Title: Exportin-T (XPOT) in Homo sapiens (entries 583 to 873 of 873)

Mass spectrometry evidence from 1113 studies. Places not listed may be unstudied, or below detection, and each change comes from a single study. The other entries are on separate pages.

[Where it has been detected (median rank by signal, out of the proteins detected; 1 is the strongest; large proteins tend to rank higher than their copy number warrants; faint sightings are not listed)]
* pancreatic duct-like organoids  #2700 of 5200 (2 studies, 2500 to 2800)
* choroid plexus organoids  #3000 of 6300 (1 study)
* KM12SM cells  #3100 of 6700 (1 study)
* liver  #2700 of 5000 (12 studies, middle half 2400 to 3400)
* JHOC-5 cells  #3100 of 6900 (2 studies, 3000 to 3300)
* RCC4 cells  #3000 of 6300 (1 study)
* PEO1 cells  #3000 of 6300 (1 study)
* occipital cortex  #2400 of 3800 (1 study)
* CD3+ T cells  #2100 of 3100 (1 study)
* vertebra bone marrow  #2800 of 5400 (1 study)
* telencephalic organoids  #3000 of 5900 (1 study)
* skull bone marrow  #2500 of 4300 (1 study)
* temporal lobe  #2400 of 3800 (1 study)
* pelvis bone marrow  #2900 of 5500 (1 study)
* HGEK-16 gingival keratinocytes (Homo sapiens with Aggregatibacter actinomycetemcomitans)  #2200 of 3300 (1 study)
* metastatic pancreatic ductal adenocarcinoma tumor  #3200 of 7000 (1 study)
* A549-ACE2 cells (Homo sapiens with Severe acute respiratory syndrome-related coronavirus)  #2900 of 5700 (1 study)
* endometrium  #2400 of 4000 (1 study)
* HGEK-16 gingival keratinocytes (Homo sapiens with Aggregatibacter aphrophilus with Aggregatibacter actinomycetemcomitans)  #2200 of 3300 (1 study)
* thoracic aorta  #3200 of 6800 (1 study)
* hepatic progenitor cells  #2300 of 3400 (1 study)
* olfactory mucosa  #2300 of 3300 (1 study)
* NBL-S cells  #2500 of 3900 (1 study)
* HCC1937 cells  #2600 of 4100 (1 study)
* macrophages  #2400 of 3600 (2 studies, 2300 to 2600)
* Mast97 cells  #3800 of 8700 (1 study)
* pluripotent stem cell-derived neurons  #2600 of 4100 (1 study)
* prefrontal cortex  #3800 of 8500 (1 study)
* colon mucosa  #2800 of 4600 (2 studies)
* HFF cells infected with parasites (Toxoplasma gondii with Homo sapiens)  #2600 of 4000 (1 study)
* LS174T cells  #3200 of 6000 (1 study)
* thyroid gland  #2700 of 4100 (2 studies)
* CD4+CCR6+ T cells  #3000 of 5000 (1 study)
* kidney cortex  #3300 of 6200 (1 study)
* monocyte-derived mature dendritic cells  #2600 of 3800 (1 study)
* left ventricle  #3500 of 6700 (2 studies, 3000 to 4000)
* kidney  #3400 of 6400 (1 study)
* oral squamous cell carcinoma  #2900 of 4600 (1 study)
* myocardium  #3300 of 6000 (1 study)
* monocyte-derived mature dendritic cells (Homo sapiens with Human alphaherpesvirus 2)  #2700 of 3900 (1 study)
* primary hepatocytes  #3200 of 5400 (2 studies, 3100 to 3300)
* jejunal mucosa  #3500 of 6400 (1 study)
* intermediate monocytes  #2800 of 4100 (1 study)
* MAST109 cells  #4100 of 8700 (1 study)
* HK-2 cells  #3000 of 4600 (2 studies)
* hepatocytes  #3000 of 4500 (5 studies, 2200 to 3500)
* SK-MEL-239 cells  #3100 of 4700 (1 study)
* transplanted colon organoids  #3100 of 4700 (1 study)
* bronchial epithelial cells (Homo sapiens with Severe acute respiratory syndrome-related coronavirus)  #3400 of 5400 (1 study)
* OV231 cells  #4000 of 7200 (1 study)
* HaCaT cells (Homo sapiens with Human alphaherpesvirus 1)  #3700 of 5800 (1 study)
* anterior lens capsule  #3600 of 5500 (1 study)
* EBC-1 cells  #4100 of 7100 (1 study)
* bronchial epithelial cells (Homo sapiens with Severe acute respiratory syndrome coronavirus 2)  #3600 of 5400 (1 study)
* low-grade serous ovarian carcinoma cell lines  #3700 of 5500 (1 study)
* kidney tubulointerstitium  #4200 of 6800 (1 study)
* jejunal enterocytes  #4000 of 6200 (1 study)
* colon goblet cells  #4200 of 6800 (1 study)
* astrocytes (Homo sapiens with Severe acute respiratory syndrome coronavirus 2)  #3900 of 5600 (1 study)
* proximal tubular epithelial cells  #4100 of 6400 (1 study)
* valve interstitial cells  #4500 of 7600 (1 study)
* liver spheroids  #4100 of 5900 (1 study)
* skin tumor  #4400 of 6500 (1 study)

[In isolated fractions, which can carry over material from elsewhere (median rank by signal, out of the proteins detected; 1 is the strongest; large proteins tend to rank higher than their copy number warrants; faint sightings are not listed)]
* SHEP21N cells, membranes  #100 of 3200 (1 study)
* RT4 cells, amyloid fraction  #98 of 1300 (1 study)
* fibroblasts, cytosol (Homo sapiens with Murine respirovirus)  #330 of 5900 (1 study)
* fibroblasts, cytosol  #380 of 6100 (1 study)
* AMO-1 cells, cell surface  #270 of 3000 (2 studies, 260 to 290)
* MDA-MB-231 cells, sheddome supernatant  #250 of 2100 (1 study)
* HT-1197 cells, amyloid fraction  #220 of 1500 (1 study)
* MCF-7 cells, extracellular vesicles  #260 of 2000 (1 study)
* HS-5 cells, culture medium  #280 of 1900 (1 study)
* HEK293 cells, cytosol  #400 of 3500 (1 study)
* Expi293F cells, extracellular vesicles  #380 of 2900 (1 study)
* MHCCLM3 cells, extracellular vesicles  #280 of 1500 (1 study)
* ARH-77 cells, cell surface  #380 of 2500 (1 study)
* glioblastoma cells, culture medium  #380 of 2300 (1 study)
* PANC-1 cells, cell surface  #310 of 1400 (1 study)
* plasma cells, cell surface  #480 of 3500 (1 study)
* HEK293T cells, FUS droplets  #400 of 2400 (1 study)
* MHCC97L cells, extracellular vesicles  #320 of 1500 (1 study)
* MDA-MB-231 cells, culture medium  #480 of 2800 (2 studies, 460 to 490)
* MM.1S cells, cell surface  #480 of 2900 (1 study)
* fetal cortex cerebroids, insoluble extracellular matrix fraction  #450 of 2500 (1 study)
* MHCC97L cells, culture medium  #300 of 1100 (1 study)
* DiFi cells, extracellular nanoparticles  #340 of 1300 (1 study)
* MIA PaCa-2 cells, cell surface  #370 of 1300 (1 study)
* HEK293 cells, soluble fraction  #680 of 4300 (1 study)
* naive pluripotent stem cells, chromatin  #780 of 5600 (1 study)
* fibroblasts, culture medium  #430 of 1700 (1 study)
* L363 cells, cell surface  #570 of 3000 (1 study)
* RPMI 8226 cells, cell surface  #570 of 2900 (2 studies, 550 to 590)
* IMR-90 cells, insoluble fraction  #930 of 7300 (1 study)
* metastatic melanoma tissue, extracellular vesicles  #880 of 6000 (1 study)
* PC-3 cells, extracellular vesicles  #700 of 3600 (1 study)
* SUIT-2 cells, culture medium  #520 of 1900 (1 study)
* THP-1 cells, culture medium  #540 of 2000 (1 study)
* Jurkat cells, extracellular vesicles  #690 of 3100 (2 studies, 400 to 990)
* MOLM-13 cells, mitochondria  #600 of 2100 (1 study)
* MOLM-14 cells, extracellular vesicles  #730 of 2800 (1 study)
* PANC-1 cells, culture medium  #750 of 2800 (1 study)
* SUP-B15 cells, cell surface  #690 of 2300 (1 study)
* BEL-1 cells, cell surface  #690 of 2300 (1 study)
* lung cancer cell lines, culture medium  #930 of 4100 (1 study)
* HEK293F cells, cytosol  #780 of 2900 (1 study)
* pancreatic cancer cell lines, culture medium  #950 of 4100 (1 study)
* HNSCC cell lines, culture medium  #810 of 3000 (1 study)
* colorectal cancer cell lines, culture medium  #960 of 4100 (1 study)
* RS4;11 cells, cell surface  #790 of 2600 (1 study)
* LNCaP cells, extracellular vesicles  #960 of 3800 (1 study)
* cancer-associated fibroblasts, culture medium  #990 of 4100 (1 study)
* retina, lysis buffer extract  #1000 of 4400 (1 study)
* Huh7 cells, cytoplasm  #1200 of 5700 (1 study)
* BLaER1 cells, chromatin  #1200 of 4800 (1 study)
* hippocampus, RIPA buffer extract  #1100 of 4200 (1 study)
* foreskin fibroblasts, cytoplasm  #1400 of 5900 (1 study)
* spinal cord, synaptoneurosomes  #1300 of 5500 (1 study)
* LAPC-4 cells, extracellular vesicles  #1400 of 5600 (1 study)
* HBEC34-KT cells, culture medium  #1300 of 5000 (1 study)
* HEK293T cells, microsomes  #1500 of 6400 (1 study)
* HEK293F cells, cytoplasm  #1500 of 5700 (1 study)
* A549 cells, late endosomes (Homo sapiens with Influenza A virus)  #1700 of 7200 (1 study)
* K562 cells, NP-40-soluble fraction  #1500 of 5400 (1 study)
* LS1034 cells, culture medium  #1500 of 5700 (1 study)
* engineered vascular tissue, ECM-enriched extract (guanidine)  #1800 of 7800 (1 study)
* engineered vascular tissue, soluble extract  #2000 of 8100 (1 study)
* NGP cells, plasma membrane  #1600 of 5500 (1 study)
* IMR-90 cells, soluble fraction  #1900 of 7100 (1 study)
* A549 cells, early endosomes (Homo sapiens with Influenza A virus)  #2000 of 7400 (1 study)

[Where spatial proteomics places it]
* cytosol  U2OS cells, NCI-H2009 cells, Flp-In 293 cells, HEK293 cells, SGBS adipocytes, SGBS preadipocytes, iNeurons, iPSC-CMs, CFBE41o- cells, A549 cells

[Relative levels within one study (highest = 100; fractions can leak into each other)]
* pleura cancer cell lines 100, haematopoietic and lymphoid cancer cell lines 83, thyroid cancer cells 79, kidney cancer cell lines 78, down to upper aerodigestive tract cancer cell lines 36
* PC-3 cells 100, RERF-LC-KJ cells 21, ABC-1 cells 3
* T47D cells 100, HCC1419 cells 76, MCF7 cells 71, MDA-MB-157 cells 61, down to SUM149PT cells 50
* SUM185PE cells 100, BT-549 cells 72, HCC1599 cells 67, HCC2157 cells 67, down to HCC1937 cells 43
* hepatic stellate cells 100, liver sinusoidal endothelial cells 90, Kupffer cells 13, hepatocytes 9
* foreskin fibroblasts 100, induced pluripotent stem cells 63, embryoid bodies 49
* RKO cells 100, induced pluripotent stem cells 51, HT-29 cells 34
* ML-2 cells 100, ME-1 cells 73, HL-60 cells 68, MM1 cells 63, down to KG-1a cells 17
* A375 cells 100, RPMI-7951 cells 57, G-361 cells 56, SK-MEL-1 cells 53, down to SK-MEL-3 cells 40
* COR-L24 cells 100, KYSE-270 cells 19, TT cells 16, SU.86.86 cells 15
* HEK293T cells 100, RPE1 cells 93, U2OS cells 82, HCT116 cells 56
* HuH-1 cells 100, SNU-182 cells 79, SNU-387 cells 77, HLF cells 77, down to Huh7 cells 46
* Panc 10.05 cells 100, PANC-1 cells 63, MIA PaCa-2 cells 48, SW1990 cells 46, down to HPAC cells 42
* HuH-1 cells 100, PH5CH-LTm cells 79, SNU-182 cells 78, PH5CM-LTb1 cells 78, down to Huh7 cells 46
* A2780 cells 100, OVSAHO cells 95, ES-2 cells 81, CaOV3 cells 68, down to JHOC-5 cells 28
* fractions of neural stem cells: cytosol 100, whole 85, nucleus 18
* fractions of HEK293T cells: whole 100, microsomes 58, REEP5-positive ER membrane vesicles 54
* fractions of MDA-MB-231 cells: small extracellular vesicles 100, motile vesicles 68, blebbisomes 62, large extracellular vesicles 37

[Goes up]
* adrenocortical tumour vs normal adrenal tissue — adrenal gland tissue from children — 1.5x (n=32)
* EBV infection (2 days) vs uninfected — primary B cells isolated from human peripheral blood and cultured — 1.3x (n=3)
* EBV infection (4 days) vs uninfected — primary B cells isolated from human peripheral blood and cultured — 1.5x (n=3)
* EBV infection (7 days) vs uninfected — primary B cells isolated from human peripheral blood and cultured — 1.5x (n=3)
* EBV infection (14 days) vs uninfected — primary B cells isolated from human peripheral blood and cultured — 1.4x (n=3)
* bone marrow (immature) reticulocytes vs circulating reticulocytes — human bone marrow reticulocytes vs human circulating reticulocytes isolated from peripheral blood — 1.6x (n=4)
* triple-negative breast tumor vs matched adjacent non-tumor tissue — surgically resected breast tissue from patients with triple-negative breast cancer — 1.6x (n=9)
* RS-35d (20 µM, 24 h) vs DMSO vehicle — human BxPC-3 pancreatic ductal adenocarcinoma cells — 1.6x (n=3)
* alpha variant SARS-CoV-2 (7 days) vs not infected — human Calu-3 lung adenocarcinoma cells — 1.5x (n=3)
* 48 h after BCR stimulation vs before stimulation — primary chronic lymphocytic leukemia B cells from peripheral blood of patients, cultured ex vivo — 2.1x (n=6)
* 96 h after BCR stimulation vs before stimulation — primary chronic lymphocytic leukemia B cells from peripheral blood of patients, cultured ex vivo — 2.7x (n=6)
* primary colorectal cancer tumour vs normal colon tissue — formalin-fixed paraffin-embedded tissue from colorectal cancer patients — 1.6x (n=16)
* colorectal cancer tumor vs adjacent normal tissue — colon tissue from colorectal cancer patients — 1.7x (n=45)
* colorectal adenocarcinoma vs matched benign colonic mucosa — colorectal adenocarcinoma tissue of colorectal cancer patients vs colonic mucosa of colorectal cancer patients — 3.7x (n=15)
* 90 days of differentiation vs undifferentiated stem cells — human neocortex-derived neuroepithelial stem cell cultures — 1.9x (n=3)
* auxin-induced UPF1 depletion (24 h) vs DMSO — human HCT116 cells with auxin-inducible degron-tagged UPF1 — 1.7x (n=4)
* MRPS27 knockout vs wild type — human HEK293 cells — 1.6x (n=4)
* hypoxia (1% O2, 1 week) vs normoxia (21% O2) — human HEK293 wild-type cells — 1.6x (n=3)
* cysteine-free medium vs complete medium (24 h) — human HEK293T cells — 1.9x (n=4)
* MG132 vs DMSO in cysteine-free medium — human HEK293T cells — 2.2x (n=4)
* MLN4924 vs DMSO in cysteine-free medium — human HEK293T cells — 1.7x (n=4)
* HNF4A DNA-binding domain deletion vs wild type, at day 9 — hepatic progenitor cells (day 9 of differentiation) derived from human embryonic stem cells — 1.6x (n=4)
* HNF4A DNA-binding domain deletion vs wild type, at day 16 — immature hepatocytes (day 16 of differentiation) derived from human embryonic stem cells — 1.5x (n=4)
* serum starvation (0.01% FBS, 1 day) vs complete medium — proliferative early-passage human IMR90 lung fibroblasts — 1.9x (n=3)
* day 2 vs day 0 of neuronal differentiation — H9 human embryonic stem cells differentiating into induced neurons by NGN2 induction — 1.3x (n=2)
* Torin vs untreated, in quintuple ER-phagy receptor knockout — day-12 induced neurons derived from human H9 embryonic stem cells — 1.4x (n=3)
* PUM2 siRNA vs non-targeting siRNA — human KGN granulosa tumor cells — 1.6x (n=3)
* hepatocellular carcinoma tumor vs adjacent non-tumor tissue — liver tissue from patients with hepatocellular carcinoma — 2x (n=124)
* hepatocellular carcinoma tumor vs matched adjacent non-tumor tissue — liver tissue of hepatocellular carcinoma patients — 1.7x (n=8)
* LNCaP prostate cancer cells vs benign RWPE-1 cells, both in MEM — human LNCaP prostate cancer cells vs human RWPE-1 benign prostate epithelial cells — 1.8x (n=3)
* squamous cell carcinoma vs adenocarcinoma — primary non-small cell lung tumours from patients — 2x (n=24)
* long-term estrogen deprivation vs parental regular medium — human MCF7 breast cancer cells — 1.9x (n=3)
* 100 nM crenolanib vs DMSO control — extracellular vesicles secreted by human MOLM-14 acute myeloid leukemia cells — 1.3x (n=3)
* 10 nM crenolanib plus 50 nM HPI-1 vs DMSO control — extracellular vesicles secreted by human MOLM-14 acute myeloid leukemia cells — 1.3x (n=3)
* doxycycline-induced CDS2 knockout vs DMSO vehicle — human OMM2.5 uveal melanoma cells expressing Cas9 with a doxycycline-inducible CDS2 sgRNA — 1.4x (n=3)
* acinar cell carcinoma vs normal — formalin-fixed paraffin-embedded pancreas tissue from people — 1.7x (n=9)
* signet ring carcinoma cells vs non-cancerous epithelial cells — laser-microdissected cells from formalin-fixed prostate tissue of a patient with signet ring cell carcinoma — 2x (n=3)
* 10 µM TBBPA vs DMSO (8 days) — in vitro differentiated human SGBS adipocytes — 1.9x (n=4)
* 10 µM TCBPA vs DMSO (8 days) — in vitro differentiated human SGBS adipocytes — 1.9x (n=4)
* chronic vs acute stimulation at day 6 — in vitro stimulated primary human T cells — 1.5x (n=3)
* semantic dementia vs non-demented controls — laser-microdissected grey matter of temporal cortex from human post-mortem brain — 1.5x (n=22)
* CPSF6 knockdown vs non-silencing control, both at 37 °C — human U-2 OS osteosarcoma cells — 1.5x (n=4)
* CPSF6 knockdown vs non-silencing control, both at 39 °C — human U-2 OS osteosarcoma cells — 1.7x (n=4)

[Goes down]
* adipogenic differentiation (14 days) vs undifferentiated — human bone marrow-derived mesenchymal stromal cells expanded in culture — 3.2x (n=5)
* p62 knockdown vs control shRNA — cultured human cancer cells carrying mutant p53 R273H — 1.6x (n=2)
* p53 and p62 double knockdown vs control shRNA — cultured human cancer cells carrying mutant p53 R273H — 1.6x (n=2)
* rosiglitazone vs solvent control — adipocytes differentiated in culture from stromal vascular fraction cells of human subcutaneous adipose tissue — 1.6x (n=7)
* 3D bioreactor vs 2D plate culture, exomeres — conditioned medium of human DiFi colorectal cancer cells — 6.3x (n=3)
* cPDS vs untreated — human HEK293T cells — 1.7x (n=5)
* day 12 of hepatogenic differentiation vs day 0 undifferentiated — human induced pluripotent stem cells undergoing hepatogenic differentiation — 2.9x (n=4)
* day 12 of HC3X differentiation vs day 0 undifferentiated — human induced pluripotent stem cells undergoing hepatogenic differentiation — 2.8x (n=4)
* HCMV infection (48 h) vs mock, in wild-type cells — human HFF-1 foreskin fibroblasts — 1.8x (n=4)
* HCMV infection (72 h) vs mock, in wild-type cells — human HFF-1 foreskin fibroblasts — 1.8x (n=4)
* ionizing radiation-induced senescence vs proliferating cells — human hTERT RPE-1 retinal pigment epithelial cells — 1.7x (n=4)
* CCPG1 loss added to FAM134A/B/C and TEX264 quadruple knockout (quintuple vs quadruple knockout) — day-12 induced neurons derived from human H9 embryonic stem cells — 1.4x (n=3)
* day 40 neurons vs undifferentiated iPSCs — human iPSC-derived NGN2-induced glial-free excitatory neurons (igNeurons) differentiated from iPSCs — 2.1x (n=3)
* day 17 of differentiation vs day 0 — human induced pluripotent stem cells differentiated into keratinocytes in culture — 1.8x (n=5)
* day 21 of neuronal differentiation vs undifferentiated iPSCs — human KOLF2.1J iPSCs differentiated into neurons in culture — 1.5x (n=5)
* day 5 vs day 0 of doxycycline-induced NGN3 differentiation — human NGN3-inducible iPSC-derived neurons (NGN3m line) differentiated in culture — 2.1x (n=3)
* day 5 vs day 3 of doxycycline-induced NGN3 differentiation — human NGN3-inducible iPSC-derived neurons (NGN3m line) differentiated in culture — 2.2x (n=3)
* day 4 of differentiation vs day 0 iPSCs — human Ff-I01 iPSCs differentiated into hepatocyte-like cells in 2D culture — 1.5x (n=2)
* day 7 of differentiation vs day 0 iPSCs — human Ff-I01 iPSCs differentiated into hepatocyte-like cells in 2D culture — 2.5x (n=3)
* day 9 of differentiation vs day 0 iPSCs — human Ff-I01 iPSCs differentiated into hepatocyte-like cells in 2D culture — 2.6x (n=3)
* day 11 of differentiation vs day 0 iPSCs — human Ff-I01 iPSCs differentiated into hepatocyte-like cells in 2D culture — 3.6x (n=3); this study has 3 more such comparisons
* apical-out suspension culture vs Matrigel culture, both in differentiation medium for 6 days — human jejunal enteroids derived from adult stem cells — 2.1x (n=4)
* 10 nM R1881 vs ethanol vehicle — human LNCaP cells grown in charcoal-stripped serum medium — 1.5x (n=3)
* day 15 of differentiation vs day 0, wild type — human LUHMES cells differentiated towards neurons in culture — 2.1x (n=3)
* wild-type COX4I1 cDNA vs empty vector — mitochondria isolated from COX4I1-knockout human MOLM-13 leukemia cells — 1.4x (n=3)
* 500 nM brequinar (7 days) vs DMSO — human PaTu-8902 pancreatic cancer cells — 1.4x (n=3)
* miR-143 mimic vs scrambled control miRNA — primary human retinal endothelial cells — 1.5x (n=4)
* differentiated vs undifferentiated, wild type — human SH-SY5Y neuroblastoma cells — 1.6x (n=3)
* retinoic acid in 10% FBS for 6 days vs undifferentiated — human SH-SY5Y neuroblastoma cells — 1.8x (n=3)
* retinoic acid then retinoic acid plus TPA in 10% FBS for 6 days vs undifferentiated — human SH-SY5Y neuroblastoma cells — 1.6x (n=3)
* TNF plus cycloheximide (24 h) vs before treatment — culture supernatant of human THP-1 cells — 3.3x (n=4)

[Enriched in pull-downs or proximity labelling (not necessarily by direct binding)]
* FLAG-RSK3 pull-down vs empty FLAG vector pull-down — anti-FLAG pull-downs from human 293GP cells — quantified only in FLAG-RSK3 (n=3)
* 3xFLAG-AMBRA1 pull-down vs 3xFLAG alone — anti-FLAG pull-downs from human BT-12 atypical teratoid rhabdoid tumor cells — 3.2x (n=5)
* 3xFLAG-AMBRA1 pull-down vs 3xFLAG alone, both with pevonedistat — anti-FLAG pull-downs from human CHLA-266 atypical teratoid rhabdoid tumor cells — 2x (n=5)
* BirA-ADAR1 p110 vs BirA-GFP, both poly(I:C) treated — BioID proximity-labeling pull-downs from human Flp-In T-REx 293 cells — quantified only in p110 poly(I:C) (n=3)
* wild-type GCase pull-down vs empty vector control — anti-FLAG pull-downs from human Flp-In T-REx HEK293 cells inducibly expressing V5-FLAG-tagged GCase or empty vector — 15x (n=2)
* E326K GCase pull-down vs empty vector control — anti-FLAG pull-downs from human Flp-In T-REx HEK293 cells inducibly expressing V5-FLAG-tagged GCase or empty vector — 16x (n=2)
* L444P GCase pull-down vs empty vector control — anti-FLAG pull-downs from human Flp-In T-REx HEK293 cells inducibly expressing V5-FLAG-tagged GCase or empty vector — 13x (n=2)
* FLAG-POLR3B wild type pull-down vs empty FLAG vector, both with riluzole — anti-FLAG pull-downs from human HEK293 cells transfected with FLAG-tagged constructs — quantified only in WT riluzole (n=3)
* FLAG-RhoA induced with doxycycline vs no doxycycline — anti-FLAG pull-downs from human HEK293 cells stably expressing Gαq with doxycycline-inducible FLAG-RhoA — quantified only in RhoA induced (n=3)
* STIM1-GFP pull-down vs GFP alone — anti-GFP pull-downs from whole cell lysates of human HEK293 cells — 58x (n=3)
* SLC6A8 wild-type pull-down vs GFP alone — Strep-Tactin pull-downs from human HEK293 Jump-In cells expressing Strep-HA tagged bait — 14x (n=2)
* GFP-MGF360-21R pull-down vs GFP alone — anti-GFP pull-downs from human HEK293 cells infected with ASFV — 3.2x (n=3)
* Halo-SAP25 del110-119 pull-down vs Halo alone — Halo-tag affinity purifications from transiently transfected human 293T cells — quantified only in SAP25 del110-119 (n=3)
* Halo-SAP25 del21-40 pull-down vs Halo alone — Halo-tag affinity purifications from transiently transfected human 293T cells — quantified only in SAP25 del21-40 (n=3)
* Flag-CDR1 pull-down vs parental cell pull-down — anti-FLAG pull-downs from human HEK293T cells expressing Flag-CDR1 vs anti-FLAG pull-downs from parental human HEK293T cells — 2.3x (n=3)
* BirA*-LSD1 pull-down vs BirA*-NLS — streptavidin pull-downs from human HEK293T cells transiently expressing BirA* fusion proteins — 2.7x (n=3)
* BirA*-PHF21A pull-down vs BirA*-NLS — streptavidin pull-downs from human HEK293T cells transiently expressing BirA* fusion proteins — 3.5x (n=3)
* ZBTB11-GFP pull-down vs GFP alone — anti-GFP chromatin pull-downs from human HEK293T cells with doxycycline-induced GFP-tagged protein — quantified only in ZBTB11-GFP (n=2)
* ZBTB7A-GFP pull-down vs GFP alone — anti-GFP chromatin pull-downs from human HEK293T cells with doxycycline-induced GFP-tagged protein — quantified only in ZBTB7A-GFP (n=2)
* ARL6IP1-FAM134B heterodimer (V1-ARL6IP1/V2-FAM134B) pull-down vs Venus control — GFP-Trap pull-downs from human HEK293T cells transiently expressing split-Venus constructs — 2.4x (n=3)
* FAM134C homodimer pull-down vs Venus fragments alone — anti-GFP pull-downs from human HEK293T cells transiently expressing split-Venus fragments — 4.2x (n=3)
* SFB-FAM134B pull-down vs SFB-empty pull-down, both with non-targeting siRNA — pull-downs of SFB-tagged proteins from human HEK293T cells — 3.4x (n=3)
* 3xFLAG-DIDO2 pull-down vs empty vector — anti-FLAG pull-downs from human HEK293T cells transiently transfected with 3xFLAG constructs — quantified only in DIDO2 (n=3)
* 3xFLAG-DIDO3 pull-down vs empty vector — anti-FLAG pull-downs from human HEK293T cells transiently transfected with 3xFLAG constructs — quantified only in DIDO3 (n=3)
* EGFP-SEPT6 with RID-CA pull-down vs empty vector control — anti-EGFP pull-downs from human HEK293T cells — 3.5x (n=3)
* E6AP-Ub conjugate pull-down vs ubiquitin bait pull-down — Strep-Tactin XT pull-downs from human HEK293T cell lysate — quantified only in E6AP-Ub bait (n=3)
* AKAP2 pull-down vs empty vector pull-down — Strep-Tactin pull-downs from human HEK293T cells — 2.8x (n=3)
* wild-type envelope pull-down vs control pull-down — anti-FLAG pull-downs from human Huh7 cells expressing FLAG-tagged dengue virus envelope protein — 7.5x (n=3)
* E273T envelope pull-down vs control pull-down — anti-FLAG pull-downs from human Huh7 cells expressing FLAG-tagged dengue virus envelope protein — 9.3x (n=3)
* MYB ChIP vs IgG ChIP, both DMSO-treated — ChIP pull-downs of crosslinked chromatin from human Jurkat cells — 3.7x (n=4)
* MYB ChIP vs IgG ChIP, both dTAG-treated — ChIP pull-downs of crosslinked chromatin from human Jurkat cells — 2.9x (n=4)
* HSP27 immunoprecipitation vs beads-only control — anti-HSP27 immunoprecipitations from human LNCaP prostate cancer cells — 2.1x (n=3)
* HA-PEAK3 pull-down vs empty vector pull-down, both with EGF for 5 min — anti-HA pull-downs from human MCF-10A cells — quantified only in PEAK3 EGF (n=3)
* TRIM24 pull-down vs IgG — RIME pull-downs from human MCF-7 cells — 3.8x (n=4)
* Flag-UBL3 pull-down vs Flag empty vector — anti-FLAG pull-downs from human MDA-MB-231 cells — 110x (n=3)
* Flag-UBL3 pull-down vs Flag-UBL3 C113/114A mutant pull-down — anti-FLAG pull-downs from human MDA-MB-231 cells — 72x (n=3)
* HSP27 immunoprecipitation vs beads-only control — anti-HSP27 immunoprecipitations from human PC-3 prostate cancer cells — 4x (n=3)
* HA-FLAG-CCNF pull-down vs HA-FLAG-TBC1D7 pull-down — anti-HA pull-downs from human SH-SY5Y cells stably expressing HA-FLAG-tagged proteins — 13x (n=3)
* SLAP-Flag pull-down vs control pull-down — anti-Flag pull-downs from human SW620 colorectal cancer cells — 6.2x (n=3)
* GFP-FAM134B pull-down vs GFP alone — anti-GFP pull-downs from human U2OS cells — 2.9x (n=3)
* SUMO2/3 pull-down vs IgG control pull-down, vehicle-treated — RIME chromatin pull-downs from human VCaP cells — 13x (n=3)
* AR pull-down vs normal rabbit serum control pull-down, both with DHT for 2 h — RIME chromatin pull-downs from human VCaP cells — quantified only in AR DMSO DHT (n=3)

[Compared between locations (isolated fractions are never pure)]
* embryonal carcinoma cells vs foreskin fibroblasts — Homo sapiens — 1.6x higher (n=3)
* primary adipocytes vs stromal vascular fraction — Homo sapiens — 1.5x higher (n=7)
* nucleus vs cytosol, resting cells — Homo sapiens CD4+ T cells — 6.8x lower (n=3)
* membrane/organelle fraction vs cytosol, resting cells — Homo sapiens CD4+ T cells — 3.4x lower (n=3)
* isolated cerebral vessels vs bulk cortical tissue — cortical brain tissue of healthy adult humans — 5.6x lower (n=4)
* nucleus vs cytoplasm in mock-infected cells — Homo sapiens cultured cells — 3.1x lower (n=4)
* supermeres vs extracellular vesicle pellet, 2D culture — conditioned medium of human DiFi colorectal cancer cells — 7.2x lower (n=3)
* exomeres vs extracellular vesicle pellet, 3D culture — conditioned medium of human DiFi colorectal cancer cells — 6.6x lower (n=3)
* supermeres vs extracellular vesicle pellet, 3D culture — conditioned medium of human DiFi colorectal cancer cells — quantified only in EV pellet 3D (n=3)
* fibroblasts vs embryonic stem cells — Homo sapiens — 2.9x lower (n=3)
* fibroblasts vs iPSCs — Homo sapiens — 1.6x higher (n=3)
* nuclear vs cytoplasmic fraction, mock-infected — Homo sapiens foreskin fibroblasts — 4.5x lower (n=3)
* nuclear fraction vs cytoplasmic fraction — Homo sapiens HEK293F cells — 1.9x lower (n=4)
* microsomes vs cell lysate — human HEK293T cells expressing cleavable epitope-tagged REEP5 — 1.7x lower (n=3)
* microsomes vs cell lysate — human HEK293T cells expressing cleavable epitope-tagged SEC61b — 1.8x lower (n=3)
* hepatic stellate cells vs hepatocytes — Homo sapiens — 12x higher (n=3)
* HT-29 cells vs iPSCs — Homo sapiens — 1.5x lower (n=3)
* KURAMOCHI vs OVSAHO cells — Homo sapiens — 2.6x lower (n=6)
* KURAMOCHI vs NIHOVCAR3 cells — Homo sapiens — 1.8x lower (n=6)
* KURAMOCHI vs CAOV3 cells — Homo sapiens — 1.9x lower (n=6)
* liver sinusoidal endothelial cells vs hepatocytes — Homo sapiens — 10x higher (n=3)
* nucleus vs whole cell input — human neural stem cells — 4.4x lower (n=4)
* nucleus vs cytosol — human neural stem cells — 5.4x lower (n=4)
* hSYN1::dTomato+ neurons vs SOX2::EGFP+ progenitors at day 40 — Homo sapiens — 1.5x lower (n=3)
* RKO cells vs iPSCs — Homo sapiens — 2x higher (n=3)
* small membrane-bound remnants vs cell lysate — human SW480 colorectal cancer cells — 4x higher (n=3)
* fibroblast-like synoviocytes vs mesenchymal stromal cells — Homo sapiens — 1.9x lower (n=5)